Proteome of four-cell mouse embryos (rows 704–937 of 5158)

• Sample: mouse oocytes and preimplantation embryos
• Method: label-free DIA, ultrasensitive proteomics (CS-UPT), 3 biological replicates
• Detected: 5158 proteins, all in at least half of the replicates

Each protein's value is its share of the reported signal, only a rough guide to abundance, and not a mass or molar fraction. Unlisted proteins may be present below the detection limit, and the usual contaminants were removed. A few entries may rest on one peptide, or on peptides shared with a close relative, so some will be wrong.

Sfpq (Splicing factor, proline- and glutamine-rich) [Q8VIJ6]: 0.021%; Pfdn2 (Prefoldin subunit 2) [O70591]: 0.021%; Nutf2 (Nuclear transport factor 2) [P61971]: 0.021%; Tln1 (Talin-1) [P26039]: 0.021%; Nme1 (Nucleoside diphosphate kinase A) [P15532]: 0.021%; Aars1 (Alanine--tRNA ligase, cytoplasmic) [Q8BGQ7]: 0.021%; Ski (Ski oncogene) [Q60698]: 0.021%; Echdc3 (Enoyl-CoA hydratase domain-containing protein 3, mitochondrial) [Q9D7J9]: 0.021%; Lman1 (Protein ERGIC-53) [Q9D0F3]: 0.02%; Abcf1 (ATP-binding cassette sub-family F member 1) [Q6P542]: 0.02%; Uba6 (Ubiquitin-like modifier-activating enzyme 6) [Q8C7R4]: 0.02%; Prune1 (Exopolyphosphatase PRUNE1) [Q8BIW1]: 0.02%; Ap1m2 (AP-1 complex subunit mu-2) [Q9WVP1]: 0.02%; Pdhx (Pyruvate dehydrogenase protein X component, mitochondrial) [Q8BKZ9]: 0.02%; Capn1 (Calpain-1 catalytic subunit) [O35350]: 0.02%; Atl2 (Atlastin-2) [Q6PA06]: 0.02%; Rcc2 (Protein RCC2) [Q8BK67]: 0.02%; Mad2l1 (Mitotic spindle assembly checkpoint protein MAD2A) [Q9Z1B5]: 0.02%; Clta (Clathrin light chain A) [O08585]: 0.02%; Pithd1 (PITH domain-containing protein 1) [Q8BWR2]: 0.02%; Rpl11 (Large ribosomal subunit protein uL5) [Q9CXW4]: 0.02%; Micos13 (MICOS complex subunit MIC13) [Q8R404]: 0.02%; Prss16 (Thymus-specific serine protease) [Q9QXE5]: 0.02%; Arl8b (ADP-ribosylation factor-like protein 8B) [Q9CQW2]: 0.02%; Stbd1 (Starch-binding domain-containing protein 1) [Q8C7E7]: 0.02%.
Eef2k (Eukaryotic elongation factor 2 kinase) [O08796]: 0.02%; Srsf4 (Serine/arginine-rich splicing factor 4) [Q8VE97]: 0.02%; Anp32b (Acidic leucine-rich nuclear phosphoprotein 32 family member B) [Q9EST5]: 0.02%; Adh1 (Alcohol dehydrogenase 1) [P00329]: 0.02%; Kpna3 (Importin subunit alpha-4) [O35344]: 0.02%; Npepps (Puromycin-sensitive aminopeptidase) [Q11011]: 0.02%; Kif3a (Kinesin-like protein KIF3A) [P28741]: 0.02%; Eif2a (Eukaryotic translation initiation factor 2A) [Q8BJW6]: 0.02%; Ist1 (IST1 homolog) [Q9CX00]: 0.02%; Mcm6 (DNA replication licensing factor MCM6) [P97311]: 0.02%; Eif4h (Eukaryotic translation initiation factor 4H) [Q9WUK2]: 0.02%; Atl1 (Atlastin-1) [Q8BH66]: 0.02%; Pls3 (Plastin-3) [Q99K51]: 0.02%; Ubfd1 (Ubiquitin domain-containing protein UBFD1) [Q78JW9]: 0.02%; S100a9 (Protein S100-A9) [P31725]: 0.02%, detected in 2 of 3; Cops5 (COP9 signalosome complex subunit 5) [O35864]: 0.02%; Gfus (GDP-L-fucose synthase) [P23591]: 0.02%; Rbmxl1 (RNA binding motif protein, X-linked-like-1) [Q91VM5]: 0.02%; Parl (Presenilin-associated rhomboid-like protein, mitochondrial) [Q5XJY4]: 0.02%; Lsm6 (U6 snRNA-associated Sm-like protein LSm6) [P62313]: 0.02%; Tktl2 (Transketolase-like protein 2) [Q9D4D4]: 0.02%; Rps7 (Small ribosomal subunit protein eS7) [P62082]: 0.019%; Fsd1 (Fibronectin type III and SPRY domain-containing protein 1) [Q7TPM6]: 0.019%; Eif3c (Eukaryotic translation initiation factor 3 subunit C) [Q8R1B4]: 0.019%; Ganab (Neutral alpha-glucosidase AB) [Q8BHN3]: 0.019%.
Rab5a (Ras-related protein Rab-5A) [Q9CQD1]: 0.019%; Cwc25 (Pre-mRNA-splicing factor CWC25 homolog) [Q9DBF7]: 0.019%; Nadk2 (NAD kinase 2, mitochondrial) [Q8C5H8]: 0.019%; Rps3a (Small ribosomal subunit protein eS1) [P97351]: 0.019%; Tuba4a (Tubulin alpha-4A chain) [P68368]: 0.019%; Ehd4 (EH domain-containing protein 4) [Q9EQP2]: 0.019%; Dclk2 (Serine/threonine-protein kinase DCLK2) [Q6PGN3]: 0.019%; Eif2b4 (Translation initiation factor eIF2B subunit delta) [Q61749]: 0.019%; Ap2m1 (AP-2 complex subunit mu) [P84091]: 0.019%; Rpl17 (Large ribosomal subunit protein uL22) [Q9CPR4]: 0.019%; Mpst (3-mercaptopyruvate sulfurtransferase) [Q99J99]: 0.019%; Chmp2a (Charged multivesicular body protein 2a) [Q9DB34]: 0.019%; Clu (Clusterin) [Q06890]: 0.019%; Acadsb (Short/branched chain specific acyl-CoA dehydrogenase, mitochondrial) [Q9DBL1]: 0.019%; Cyb5a (Cytochrome b5) [P56395]: 0.019%; Dnaja2 (DnaJ homolog subfamily A member 2) [Q9QYJ0]: 0.019%; Lactb (Serine beta-lactamase-like protein LACTB, mitochondrial) [Q9EP89]: 0.019%; Bri3 (Membrane protein BRI3) [P28662]: 0.019%; Slc25a4 (ADP/ATP translocase 1) [P48962]: 0.019%; Tigar (Fructose-2,6-bisphosphatase TIGAR) [Q8BZA9]: 0.019%; Slc7a6os (Probable RNA polymerase II nuclear localization protein SLC7A6OS) [Q7TPE5]: 0.019%; Atp5me (ATP synthase F(0) complex subunit e, mitochondrial) [Q06185]: 0.019%; Pcnp (PEST proteolytic signal-containing nuclear protein) [Q6P8I4]: 0.019%; Ube2z (Ubiquitin-conjugating enzyme E2 Z) [Q3UE37]: 0.019%; Chmp4b (Charged multivesicular body protein 4b) [Q9D8B3]: 0.019%.
Clybl (Citramalyl-CoA lyase, mitochondrial) [Q8R4N0]: 0.019%; Ube2s (Ubiquitin-conjugating enzyme E2 S) [Q921J4]: 0.019%; Csad (Cysteine sulfinic acid decarboxylase) [Q9DBE0]: 0.019%; Rabggta (Geranylgeranyl transferase type-2 subunit alpha) [Q9JHK4]: 0.019%; Lpin2 (Phosphatidate phosphatase LPIN2) [Q99PI5]: 0.019%; Rrm2 (Ribonucleoside-diphosphate reductase subunit M2) [P11157]: 0.019%; Bsg (Basigin) [P18572]: 0.019%; Ipo7 (Importin-7) [Q9EPL8]: 0.019%; Relch (RAB11-binding protein RELCH) [Q148V7]: 0.019%; Psmd2 (26S proteasome non-ATPase regulatory subunit 2) [Q8VDM4]: 0.019%; Stat3 (Signal transducer and activator of transcription 3) [P42227]: 0.019%; Mif (Macrophage migration inhibitory factor) [P34884]: 0.019%; Sel1l (Protein sel-1 homolog 1) [Q9Z2G6]: 0.018%; Mtco2 (Cytochrome c oxidase subunit 2) [P00405]: 0.018%; Sec61b (Protein transport protein Sec61 subunit beta) [Q9CQS8]: 0.018%; Psmb5 (Proteasome subunit beta type-5) [O55234]: 0.018%; Sod2 (Superoxide dismutase [Mn], mitochondrial) [P09671]: 0.018%; Sub1 (Activated RNA polymerase II transcriptional coactivator p15) [P11031]: 0.018%; Ptbp2 (Polypyrimidine tract-binding protein 2) [Q91Z31]: 0.018%; Aip (AH receptor-interacting protein) [O08915]: 0.018%; Tpp2 (Tripeptidyl-peptidase 2) [Q64514]: 0.018%; Vcl (Vinculin) [Q64727]: 0.018%; Eif4b (Eukaryotic translation initiation factor 4B) [Q8BGD9]: 0.018%; Psmd1 (26S proteasome non-ATPase regulatory subunit 1) [Q3TXS7]: 0.018%; Apool (MICOS complex subunit Mic27) [Q78IK4]: 0.018%.
Pfkl (ATP-dependent 6-phosphofructokinase, liver type) [P12382]: 0.018%; C3 (Complement C3) [P01027]: 0.018%; Tomm70 (Mitochondrial import receptor subunit TOM70) [Q9CZW5]: 0.018%; Acot7 (Cytosolic acyl coenzyme A thioester hydrolase) [Q91V12]: 0.018%; Cops6 (COP9 signalosome complex subunit 6) [O88545]: 0.018%; Sypl1 (Synaptophysin-like protein 1) [O09117]: 0.018%; Vma12 (Vacuolar ATPase assembly protein VMA12) [Q5SYH2]: 0.018%; Bag6 (Large proline-rich protein BAG6) [Q9Z1R2]: 0.018%; Ckap5 (Cytoskeleton-associated protein 5) [A2AGT5]: 0.018%; Crk (Adapter molecule crk) [Q64010]: 0.018%; Scp2 (Sterol carrier protein 2) [P32020]: 0.018%; Eci1 (Enoyl-CoA delta isomerase 1, mitochondrial) [P42125]: 0.018%; Psmc6 (26S proteasome regulatory subunit 10B) [P62334]: 0.018%; Zwilch (Protein zwilch homolog) [Q8R060]: 0.018%; Adh5 (Alcohol dehydrogenase class-3) [P28474]: 0.018%; Dhodh (Dihydroorotate dehydrogenase (quinone), mitochondrial) [O35435]: 0.018%; Sirt5 (NAD-dependent protein deacylase sirtuin-5, mitochondrial) [Q8K2C6]: 0.018%; Cltb (Clathrin light chain B) [Q6IRU5]: 0.018%; Rps26 (Small ribosomal subunit protein eS26) [P62855]: 0.018%; Map2k4 (Dual specificity mitogen-activated protein kinase kinase 4) [P47809]: 0.018%; Lrrc40 (Leucine-rich repeat-containing protein 40) [Q9CRC8]: 0.018%; Mcm3 (DNA replication licensing factor MCM3) [P25206]: 0.018%; Eif4g2 (Eukaryotic translation initiation factor 4 gamma 2) [Q62448]: 0.018%; Arf3/Arf1 (ADP-ribosylation factor 3) [P61205]: 0.018%; Psmd10 (26S proteasome non-ATPase regulatory subunit 10) [Q9Z2X2]: 0.018%.
Trap1 (Heat shock protein 75 kDa, mitochondrial) [Q9CQN1]: 0.017%; Cd2ap (CD2-associated protein) [Q9JLQ0]: 0.017%; Rfpl4a (Ret finger protein-like 4A) [Q8VH31]: 0.017%; Phgdh (D-3-phosphoglycerate dehydrogenase) [Q61753]: 0.017%; Alpg (Alkaline phosphatase, germ cell type) [P24823]: 0.017%; Aspscr1 (Tether containing UBX domain for GLUT4) [Q8VBT9]: 0.017%; Atp5pd (ATP synthase peripheral stalk subunit d, mitochondrial) [Q9DCX2]: 0.017%; Pafah1b2 (Platelet-activating factor acetylhydrolase IB subunit alpha2) [Q61206]: 0.017%; Rps3 (Small ribosomal subunit protein uS3) [P62908]: 0.017%; Nolc1 (Nucleolar and coiled-body phosphoprotein 1) [E9Q5C9]: 0.017%; Por (NADPH--cytochrome P450 reductase) [P37040]: 0.017%; Hsd17b10 (3-hydroxyacyl-CoA dehydrogenase type-2) [O08756]: 0.017%; Adam10 (Disintegrin and metalloproteinase domain-containing protein 10) [O35598]: 0.017%; Psma2 (Proteasome subunit alpha type-2) [P49722]: 0.017%; Cul4a (Cullin-4A) [Q3TCH7]: 0.017%; Mtap (S-methyl-5'-thioadenosine phosphorylase) [Q9CQ65]: 0.017%; Cyb5b (Cytochrome b5 type B) [Q9CQX2]: 0.017%; Nipsnap1 (Protein NipSnap homolog 1) [O55125]: 0.017%; Sart3 (Spliceosome associated factor 3, U4/U6 recycling protein) [Q9JLI8]: 0.017%; Prkaa1 (5'-AMP-activated protein kinase catalytic subunit alpha-1) [Q5EG47]: 0.017%; Upp1 (Uridine phosphorylase 1) [P52624]: 0.017%; Ivd (Isovaleryl-CoA dehydrogenase, mitochondrial) [Q9JHI5]: 0.017%; Pisd (Phosphatidylserine decarboxylase proenzyme, mitochondrial) [Q8BSF4]: 0.017%; Camk2d (Calcium/calmodulin-dependent protein kinase type II subunit delta) [Q6PHZ2]: 0.017%; Ngly1 (Peptide-N(4)-(N-acetyl-beta-glucosaminyl)asparagine amidase) [Q9JI78]: 0.017%.
Hscb (Iron-sulfur cluster co-chaperone protein HscB) [Q8K3A0]: 0.017%; Eif4e (Eukaryotic translation initiation factor 4E) [P63073]: 0.017%; Tcl1a (T-cell leukemia/lymphoma protein 1A) [P56280]: 0.017%; Rab8a (Ras-related protein Rab-8A) [P55258]: 0.017%; Psmc4 (26S proteasome regulatory subunit 6B) [P54775]: 0.017%; Map1lc3b (Microtubule-associated protein 1 light chain 3 beta) [Q9CQV6]: 0.017%; Rala (Ras-related protein Ral-A) [P63321]: 0.017%; Rplp0 (Large ribosomal subunit protein uL10) [P14869]: 0.017%; Sms (Spermine synthase) [P97355]: 0.017%; Gmps (GMP synthase [glutamine-hydrolyzing]) [Q3THK7]: 0.017%; Opa1 (Dynamin-like GTPase OPA1, mitochondrial) [P58281]: 0.017%; Dhx9 (ATP-dependent RNA helicase A) [O70133]: 0.017%; Ppm1a (Protein phosphatase 1A) [P49443]: 0.017%; Ptgr1 (Prostaglandin reductase 1) [Q91YR9]: 0.017%; Ssrp1 (FACT complex subunit SSRP1) [Q08943]: 0.017%; Cc2d1b (Coiled-coil and C2 domain-containing protein 1B) [Q8BRN9]: 0.017%; Psmb2 (Proteasome subunit beta type-2) [Q9R1P3]: 0.017%; Nlrp9a (NACHT, LRR and PYD domains-containing protein 9A) [Q66X03]: 0.017%; Sgta (Small glutamine-rich tetratricopeptide repeat-containing protein alpha) [Q8BJU0]: 0.016%; Arpc5l (Actin-related protein 2/3 complex subunit 5-like protein) [Q9D898]: 0.016%; Nans (N-acetylneuraminate-9-phosphate synthase) [Q99J77]: 0.016%; Hdac6 (Protein deacetylase HDAC6) [Q9Z2V5]: 0.016%; Tardbp (TAR DNA-binding protein 43) [Q921F2]: 0.016%; Atp6v1g3 (V-type proton ATPase subunit G 3) [Q8BMC1]: 0.016%; Dnm2 (Dynamin-2) [P39054]: 0.016%.
Ncstn (Nicastrin) [P57716]: 0.016%; Wdr5 (WD repeat-containing protein 5) [P61965]: 0.016%; Arpc1b (Actin-related protein 2/3 complex subunit 1B) [Q9WV32]: 0.016%; Rpl18a (Large ribosomal subunit protein eL20) [P62717]: 0.016%; Gpd1l (Glycerol-3-phosphate dehydrogenase 1-like protein) [Q3ULJ0]: 0.016%; Rnf123 (E3 ubiquitin-protein ligase RNF123) [Q5XPI3]: 0.016%; Ppp1ca (Serine/threonine-protein phosphatase PP1-alpha catalytic subunit) [P62137]: 0.016%; Tusc3 (Dolichyl-diphosphooligosaccharide--protein glycosyltransferase subunit TUSC3) [Q8BTV1]: 0.016%; Mcm7 (DNA replication licensing factor MCM7) [Q61881]: 0.016%; Nckap1 (Nck-associated protein 1) [P28660]: 0.016%; Arhgap12 (Rho GTPase-activating protein 12) [Q8C0D4]: 0.016%; Ap2b1 (AP-2 complex subunit beta) [Q9DBG3]: 0.016%; Dlgap4 (Disks large-associated protein 4) [B1AZP2]: 0.016%; Gsr (Glutathione reductase, mitochondrial) [P47791]: 0.016%; Shmt2 (Serine hydroxymethyltransferase, mitochondrial) [Q9CZN7]: 0.016%; Hnrnpa3 (Heterogeneous nuclear ribonucleoprotein A3) [Q8BG05]: 0.016%; Gfm1 (Elongation factor G, mitochondrial) [Q8K0D5]: 0.016%; Ubl4a (Ubiquitin-like protein 4A) [P21126]: 0.016%; Acad10 (Acyl-CoA dehydrogenase family member 10) [Q8K370]: 0.016%; Gpx1 (Glutathione peroxidase 1) [P11352]: 0.016%; Esyt1 (Extended synaptotagmin-1) [Q3U7R1]: 0.016%; Lars1 (Leucine--tRNA ligase, cytoplasmic) [Q8BMJ2]: 0.016%; Rps8 (Small ribosomal subunit protein eS8) [P62242]: 0.016%; Degs1 (Sphingolipid delta(4)-desaturase DES1) [O09005]: 0.016%; Wdr13 (WD repeat-containing protein 13) [Q91V09]: 0.016%.
Nopchap1 (NOP protein chaperone 1) [Q9CX66]: 0.016%; Mea1 (Male-enhanced antigen 1) [Q64327]: 0.016%; Sbds (Ribosome maturation protein SBDS) [P70122]: 0.016%; Septin7 (Septin-7) [O55131]: 0.016%; Wnk1 (Serine/threonine-protein kinase WNK1) [P83741]: 0.016%; Mcm4 (DNA replication licensing factor MCM4) [P49717]: 0.016%; Anapc5 (Anaphase-promoting complex subunit 5) [Q8BTZ4]: 0.016%; Cul2 (Cullin-2) [Q9D4H8]: 0.016%; Bub3 (Mitotic checkpoint protein BUB3) [Q9WVA3]: 0.016%; Kars1 (Lysine--tRNA ligase) [Q99MN1]: 0.016%; Eif2s3x (Eukaryotic translation initiation factor 2 subunit 3, X-linked) [Q9Z0N1]: 0.016%; Tars1 (Threonine--tRNA ligase 1, cytoplasmic) [Q9D0R2]: 0.016%; Rdh11 (Retinol dehydrogenase 11) [Q9QYF1]: 0.015%; Cox6b1 (Cytochrome c oxidase subunit 6B1) [P56391]: 0.015%; Copz1 (Coatomer subunit zeta-1) [P61924]: 0.015%; Xpo7 (Exportin-7) [Q9EPK7]: 0.015%; Cttn (Src substrate cortactin) [Q60598]: 0.015%; Actr1a (Alpha-centractin) [P61164]: 0.015%; Znf622 (Cytoplasmic 60S subunit biogenesis factor ZNF622) [Q91VY9]: 0.015%; Nras (GTPase NRas) [P08556]: 0.015%; Plin3 (Perilipin-3) [Q9DBG5]: 0.015%; Kif11 (Kinesin-like protein KIF11) [Q6P9P6]: 0.015%; Arhgap1 (Rho GTPase-activating protein 1) [Q5FWK3]: 0.015%; Cdc37 (Hsp90 co-chaperone Cdc37) [Q61081]: 0.015%; Metap2 (Methionine aminopeptidase 2) [O08663]: 0.015%.
Atg12 (Ubiquitin-like protein ATG12) [Q9CQY1]: 0.015%; Ctnnb1 (Catenin beta-1) [Q02248]: 0.015%; Hibadh (3-hydroxyisobutyrate dehydrogenase, mitochondrial) [Q99L13]: 0.015%; Xpo1 (Exportin-1) [Q6P5F9]: 0.015%; Vps35 (Vacuolar protein sorting-associated protein 35) [Q9EQH3]: 0.015%; Nap1l1 (Nucleosome assembly protein 1-like 1) [P28656]: 0.015%; Ppox (Protoporphyrinogen oxidase) [P51175]: 0.015%; Tspan3 (Tetraspanin-3) [Q9QY33]: 0.015%; Camsap3 (Calmodulin-regulated spectrin-associated protein 3) [Q80VC9]: 0.015%.